rdgB (dITP/XTP pyrophosphatase), Escherichia coli [P52061]

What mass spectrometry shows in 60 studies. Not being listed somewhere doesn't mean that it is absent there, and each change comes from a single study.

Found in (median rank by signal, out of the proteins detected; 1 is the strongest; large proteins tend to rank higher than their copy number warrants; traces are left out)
  biofilm: #630 of 2100 (2 studies, 300 to 970)
  cultured cells (Escherichia coli with Eggerthella lenta): #600 of 1300 (1 study)
  cultured cells: #760 of 1900 (50 studies, middle half 660 to 930)
  cultured cells (Escherichia coli with Escherichia phage hildybeyeler): #870 of 2400 (1 study)
  adhered cells: #580 of 1000 (1 study)
  biofilm (Proteus mirabilis with Escherichia coli): #1500 of 5300 (1 study)
  cultured cells (Escherichia coli with Escherichia virus T7): #1100 of 2700 (1 study)
  cultured cells (Escherichia coli with Piromyces finnis): #850 of 1600 (1 study)
  biofilm (Proteus mirabilis with Escherichia coli with Enterococcus faecalis): #2100 of 5700 (1 study)

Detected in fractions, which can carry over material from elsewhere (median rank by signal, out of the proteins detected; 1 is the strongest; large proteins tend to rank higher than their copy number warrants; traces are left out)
  cultured cells, soluble fraction: #380 of 2100 (1 study)
  cultured cells, insoluble fraction: #500 of 2200 (1 study)

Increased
  90 min outgrowth vs stationary phase (0 min), in Escherichia coli K-12 cells growing in LB: 2.2x (n=2)
  hfq deletion vs wild type, in Escherichia coli K-12 MG1655 cells grown in Gutnick minimal medium and nitrogen-starved for 24 h: 1.8x (n=3)
  nitroxoline-resistant mutant M10 vs wild type, in Escherichia coli ATCC 25922 grown to early stationary phase in Mueller-Hinton broth: 2.3x (n=4)
  tusA deletion vs wild type, in Escherichia coli BW25113 cells grown anaerobically in LB with nitrate: 1.6x (n=3)
  mnmA deletion vs wild type, in Escherichia coli BW25113 cells grown anaerobically in LB with nitrate: 1.5x (n=3)
  stationary phase (22 h) vs exponential phase (3 h), in Escherichia coli BLR(DE3) cells grown in Luria Bertani broth: 5.3x (n=5)

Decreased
  periplasmic hGH production (DsbA signal peptide) vs empty vector, in Escherichia coli W3110 Δrha cells carrying a rhamnose-inducible expression vector, grown in LB: quantified only in empty vector (n=3)
  fur ryhB double deletion vs wild type, anaerobic growth, in uropathogenic Escherichia coli CFT073 cells grown in MOPS glucose minimal medium: 1.8x (n=3)
  early stationary phase vs exponential phase, in OOPS interphase (protein-RNA adducts) from UV-cross-linked Escherichia coli K-12 DH5α cells grown in M9LB medium: 1.7x (n=3)
  sdsR deletion vs wild type, in Escherichia coli K-12 MG1655 cells grown in Gutnick minimal medium and nitrogen-starved for 24 h: 1.7x (n=3)
  5x rnpA49 amplification vs rnpA49 parent, both at 40 C, in Escherichia coli K-12 MG1655 cultures: 1.3x (n=2)
  Resc4 expression vs natural metC expression, in soluble fraction of E. coli delta metC cells grown in minimal medium to stationary phase: 1.7x (n=3)

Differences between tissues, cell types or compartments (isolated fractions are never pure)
  Tris/Triton X-100-soluble fraction vs Tris-soluble fraction, in Escherichia coli K-12 MG1655 cells grown in LB to early stationary phase: quantified only in Tris-soluble (n=3)